Title: LsmAD domain-containing protein (ATXN2L), Cavia porcellus

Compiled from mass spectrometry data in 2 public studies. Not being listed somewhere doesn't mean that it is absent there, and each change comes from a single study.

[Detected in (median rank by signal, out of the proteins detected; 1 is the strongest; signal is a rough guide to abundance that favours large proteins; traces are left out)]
retina | no. 580 of 6600 (1 study)
sclera | no. 1900 of 6100 (1 study)
choroid | no. 2700 of 6700 (1 study)

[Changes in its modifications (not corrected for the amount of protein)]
S80 phosphorylation (XP_023416599.1): aortic constriction plus isoproterenol heart failure vs sham control — left ventricle free wall of guinea pig hearts — 1.3x higher (n=4)